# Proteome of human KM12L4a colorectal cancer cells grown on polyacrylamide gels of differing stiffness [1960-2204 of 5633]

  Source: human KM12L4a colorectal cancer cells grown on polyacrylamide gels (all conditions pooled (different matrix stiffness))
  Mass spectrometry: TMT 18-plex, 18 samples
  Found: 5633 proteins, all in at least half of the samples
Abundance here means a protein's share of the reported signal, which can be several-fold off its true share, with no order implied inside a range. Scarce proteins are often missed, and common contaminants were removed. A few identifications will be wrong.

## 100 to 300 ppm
gene_name	protein
ARHGAP17	Rho GTPase-activating protein 17
ARID2	AT-rich interactive domain-containing protein 2
ATP5MJ	ATP synthase F(0) complex subunit j, mitochondrial
AUTS2	Autism susceptibility gene 2 protein
BIRC6	Dual E2 ubiquitin-conjugating enzyme/E3 ubiquitin-protein ligase BIRC6
BPNT2	Golgi-resident adenosine 3',5'-bisphosphate 3'-phosphatase
C1QBP	Complement component 1 Q subcomponent-binding protein, mitochondrial
CCDC88A	Girdin
CEP55	Centrosomal protein of 55 kDa
CKAP2	Cytoskeleton-associated protein 2
COPS7B	COP9 signalosome complex subunit 7b
CSK	Tyrosine-protein kinase CSK
CUL5	Cullin-5
CYB5R1	NADH-cytochrome b5 reductase 1
CYC1	Cytochrome c1, heme protein, mitochondrial
DDX27	Probable ATP-dependent RNA helicase DDX27
DSN1	Kinetochore-associated protein DSN1 homolog
EEF1E1	Eukaryotic translation elongation factor 1 epsilon-1
EIF2B3	Translation initiation factor eIF2B subunit gamma
ERI1	3'-5' exoribonuclease 1
ERLIN2	Erlin-2
FAF2	FAS-associated factor 2
FAM91A1	Protein FAM91A1
FERMT1	Fermitin family homolog 1
GGH	Gamma-glutamyl hydrolase
GRB2	Growth factor receptor-bound protein 2
H2BC21/H2BC3/H2BC17/…	Histone H2B type 2-E
HAT1	Histone acetyltransferase type B catalytic subunit
ISCA1	Iron-sulfur cluster assembly 1 homolog, mitochondrial
KIF20A	Kinesin-like protein KIF20A
KMT2B	Histone-lysine N-methyltransferase 2B
LAMA3	Laminin subunit alpha-3
LAS1L	Ribosomal biogenesis protein LAS1L
MAP1S	Microtubule-associated protein 1S
MFN2	Mitofusin-2
MINK1	Misshapen-like kinase 1
MRPL9	Large ribosomal subunit protein bL9m
MRPS18A	Large ribosomal subunit protein mL66
MRPS26	Small ribosomal subunit protein mS26
MRPS7	Small ribosomal subunit protein uS7m
NAA35	N-alpha-acetyltransferase 35, NatC auxiliary subunit
NDUFB5	NADH dehydrogenase [ubiquinone] 1 beta subcomplex subunit 5, mitochondrial
NDUFS7	NADH dehydrogenase [ubiquinone] iron-sulfur protein 7, mitochondrial
NFXL1	NF-X1-type zinc finger protein NFXL1
NGDN	Neuroguidin
NIP7	60S ribosome subunit biogenesis protein NIP7 homolog
NOA1	Nitric oxide-associated protein 1
NOL9	Polynucleotide 5'-hydroxyl-kinase NOL9
NSA2	Ribosome biogenesis protein NSA2 homolog
NUDT4/NUDT4B/NUDT11/…	Diphosphoinositol polyphosphate phosphohydrolase 2
PALLD	Palladin
PDHX	Pyruvate dehydrogenase protein X component, mitochondrial
PHLDA1	Pleckstrin homology-like domain family A member 1
PIK3C2A	Phosphatidylinositol 4-phosphate 3-kinase C2 domain-containing subunit alpha
PITHD1	PITH domain-containing protein 1
PMVK	Phosphomevalonate kinase
PON2	Serum paraoxonase/arylesterase 2
PSMB8	Proteasome subunit beta type-8
PSME3IP1	PSME3-interacting protein
PTDSS1	Phosphatidylserine synthase 1
PTPN12	Tyrosine-protein phosphatase non-receptor type 12
RARS2	Probable arginine--tRNA ligase, mitochondrial
RBM42	RNA-binding protein 42
RP2	Protein XRP2
RRS1	Ribosome biogenesis regulatory protein homolog
SEC62	Translocation protein SEC62
SLC7A5	Large neutral amino acids transporter small subunit 1
SRSF4	Serine/arginine-rich splicing factor 4
STIM1	Stromal interaction molecule 1
SUN1	SUN domain-containing protein 1
SWAP70	Switch-associated protein 70
THOC5	THO complex subunit 5
TOR1AIP2	Torsin-1A-interacting protein 2
TP53RK	EKC/KEOPS complex subunit TP53RK
TRMT5	tRNA (guanine(37)-N(1))-methyltransferase
TRUB1	Pseudouridylate synthase TRUB1
TUBA4A	Tubulin alpha-4A chain
TWF2	Twinfilin-2
USP22	Ubiquitin carboxyl-terminal hydrolase 22
VAV2	Guanine nucleotide exchange factor VAV2
ZC3H18	Zinc finger CCCH domain-containing protein 18

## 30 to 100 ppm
gene_name	name
AAAS	Aladin
AAMP	Angio-associated migratory cell protein
ACAT2	Acetyl-CoA acetyltransferase, cytosolic
AFG1L	AFG1-like ATPase
AHCTF1	Protein ELYS
AKAP13	A-kinase anchor protein 13
AKAP8	A-kinase anchor protein 8
AKAP8L	A-kinase anchor protein 8-like
ALDH16A1	Aldehyde dehydrogenase family 16 member A1
ALDH1A3	Retinaldehyde dehydrogenase 3
ALDH5A1	Succinate-semialdehyde dehydrogenase, mitochondrial
ARHGAP5	Rho GTPase-activating protein 5
ARID4B	AT-rich interactive domain-containing protein 4B
ATE1	Arginyl-tRNA--protein transferase 1
BAG6	Large proline-rich protein BAG6
BIN3	Bridging integrator 3
BPHL	Serine hydrolase BPHL
CAPNS1/CAPNS2	Calpain small subunit 1
CASP3	Caspase-3
CCNB2	G2/mitotic-specific cyclin-B2
CDC20	Cell division cycle protein 20 homolog
CDK6	Cyclin-dependent kinase 6
CERS6	Ceramide synthase 6
CISD1	CDGSH iron-sulfur domain-containing protein 1
CLPTM1	Putative lipid scramblase CLPTM1
COMTD1	Catechol O-methyltransferase domain-containing protein 1
COPS6	COP9 signalosome complex subunit 6
CPSF3	Cleavage and polyadenylation specificity factor subunit 3
CROCC	Rootletin
CUL4A	Cullin-4A
DBR1	Lariat debranching enzyme
DBT	Lipoamide acyltransferase component of branched-chain alpha-keto acid dehydrogenase complex, mitochondrial
DCP1A	mRNA-decapping enzyme 1A
DDX39B	Spliceosome RNA helicase DDX39B
DDX49	Probable ATP-dependent RNA helicase DDX49
DHCR24	Delta(24)-sterol reductase
DHX16	Pre-mRNA-splicing factor ATP-dependent RNA helicase DHX16
DHX38	Pre-mRNA-splicing factor ATP-dependent RNA helicase PRP16
DNAJA4	DnaJ homolog subfamily A member 4
DNAJC1	DnaJ homolog subfamily C member 1
EHMT1	Histone-lysine N-methyltransferase EHMT1
EIF2B5	Translation initiation factor eIF2B subunit epsilon
ELAPOR1	Endosome/lysosome-associated apoptosis and autophagy regulator 1
ELMO3	Engulfment and cell motility protein 3
ERAP1	Endoplasmic reticulum aminopeptidase 1
ERGIC1	Endoplasmic reticulum-Golgi intermediate compartment protein 1
ERGIC3	Endoplasmic reticulum-Golgi intermediate compartment protein 3
EXOC1	Exocyst complex component 1
EXOSC9	Exosome complex component RRP45
FTO	Alpha-ketoglutarate-dependent dioxygenase FTO
GDA	Guanine deaminase
GDI1	Rab GDP dissociation inhibitor alpha
GMPPB	Mannose-1-phosphate guanylyltransferase catalytic subunit beta
GNE	Bifunctional UDP-N-acetylglucosamine 2-epimerase/N-acetylmannosamine kinase
GORASP2	Golgi reassembly-stacking protein 2
GTF2B	Transcription initiation factor IIB
GUCY1A2	Guanylate cyclase soluble subunit alpha-2
GYS1	Glycogen [starch] synthase, muscle
HERC2	E3 ubiquitin-protein ligase HERC2
HMGN5	High mobility group nucleosome-binding domain-containing protein 5
HSD17B11	Estradiol 17-beta-dehydrogenase 11
IMPA1	Inositol monophosphatase 1
INTS13	Integrator complex subunit 13
ITGA2	Integrin alpha-2
ITGAV	Integrin alpha-V
ITGB5	Integrin beta-5
KEAP1	Kelch-like ECH-associated protein 1
KHSRP	Far upstream element-binding protein 2
KIF2A	Kinesin-like protein KIF2A
KIF2C	Kinesin-like protein KIF2C
KIF3A	Kinesin-like protein KIF3A
KPNA3	Importin subunit alpha-4
KPNA4	Importin subunit alpha-3
LCK	Tyrosine-protein kinase Lck
LRRC40	Leucine-rich repeat-containing protein 40
LSM12	Protein LSM12
LSM14A	Protein LSM14 homolog A
LSM4	U6 snRNA-associated Sm-like protein LSm4
LY75	Lymphocyte antigen 75
MAP7	Ensconsin
MAPKAPK2	MAP kinase-activated protein kinase 2
MCMBP	Mini-chromosome maintenance complex-binding protein
MEPCE	7SK snRNA methylphosphate capping enzyme
MESD	LRP chaperone MESD
METAP1	Methionine aminopeptidase 1
METTL2B	tRNA N(3)-cytidine methyltransferase METTL2B
MOSPD2	Motile sperm domain-containing protein 2
MRI1	Methylthioribose-1-phosphate isomerase
MRPL19	Large ribosomal subunit protein bL19m
MRPS30	Large ribosomal subunit protein mL65
MRPS35	Small ribosomal subunit protein mS35
MVD	Diphosphomevalonate decarboxylase
NCBP2	Nuclear cap-binding protein subunit 2
NCK1	SH2/SH3 adapter protein NCK1
NDUFS3	NADH dehydrogenase [ubiquinone] iron-sulfur protein 3, mitochondrial
NEDD1	Protein NEDD1
NHP2	H/ACA ribonucleoprotein complex subunit 2
NOL11	Nucleolar protein 11
NOM1	Nucleolar MIF4G domain-containing protein 1
OCIAD1	OCIA domain-containing protein 1
OSBPL1A	Oxysterol-binding protein-related protein 1
PARN	Poly(A)-specific ribonuclease PARN
PARP14	Protein mono-ADP-ribosyltransferase PARP14
PARVA	Alpha-parvin
PELP1	Proline-, glutamic acid- and leucine-rich protein 1
PLBD1	Phospholipase B-like 1
PLD1	Phospholipase D1
PLD3	5'-3' exonuclease PLD3
PPIP5K2	Inositol hexakisphosphate and diphosphoinositol-pentakisphosphate kinase 2
PPP2R5A	Serine/threonine-protein phosphatase 2A 56 kDa regulatory subunit alpha isoform
PSMD8	26S proteasome non-ATPase regulatory subunit 8
PTPN2	Tyrosine-protein phosphatase non-receptor type 2
PTPN6	Tyrosine-protein phosphatase non-receptor type 6
PURA	Transcriptional activator protein Pur-alpha
RAB5C	Ras-related protein Rab-5C
RABGGTB	Geranylgeranyl transferase type-2 subunit beta
RBBP5	Retinoblastoma-binding protein 5
REG4	Regenerating islet-derived protein 4
RELCH	RAB11-binding protein RELCH
RFC4	Replication factor C subunit 4
RIC8A	Chaperone Ric-8A
RPL37A	Large ribosomal subunit protein eL43
RPS28	Small ribosomal subunit protein eS28
RSU1	Ras suppressor protein 1
SARS2	Serine--tRNA ligase, mitochondrial
SCAF4	SR-related and CTD-associated factor 4
SDCBP	Syntenin-1
SEH1L	Nucleoporin SEH1
SENP3	Sentrin-specific protease 3
SF3B6	Splicing factor 3B subunit 6
SNAP23	Synaptosomal-associated protein 23
SPEN	Msx2-interacting protein
SPINT2	Kunitz-type protease inhibitor 2
SRSF5	Serine/arginine-rich splicing factor 5
SSU72	RNA polymerase II subunit A C-terminal domain phosphatase SSU72
STAM2	Signal transducing adapter molecule 2
STAMBP	STAM-binding protein
STX5	Syntaxin-5
STXBP1	Syntaxin-binding protein 1
TBCD	Tubulin-specific chaperone D
TMA7/TMA7B	Translation machinery-associated protein 7
TMF1	TATA element modulatory factor
TMTC3	Protein O-mannosyl-transferase TMTC3
TNKS1BP1	182 kDa tankyrase-1-binding protein
TOP2B	DNA topoisomerase 2-beta
TRIP4	Activating signal cointegrator 1
UBE2Z	Ubiquitin-conjugating enzyme E2 Z
UBE3C	Ubiquitin-protein ligase E3C
UFM1	Ubiquitin-fold modifier 1
UNC13B	Protein unc-13 homolog B
UQCR10	Cytochrome b-c1 complex subunit 9
USP16	Ubiquitin carboxyl-terminal hydrolase 16
USP3	Ubiquitin carboxyl-terminal hydrolase 3
UTP11	Probable U3 small nucleolar RNA-associated protein 11
UTP14A	U3 small nucleolar RNA-associated protein 14 homolog A
VPS26B	Vacuolar protein sorting-associated protein 26B
WDR3	WD repeat-containing protein 3
WDR48	WD repeat-containing protein 48
WDR62	WD repeat-containing protein 62
WNK1	Serine/threonine-protein kinase WNK1
XRCC1	DNA repair protein XRCC1
YBX3	Y-box-binding protein 3
ZNF598	E3 ubiquitin-protein ligase ZNF598
ZW10	Centromere/kinetochore protein zw10 homolog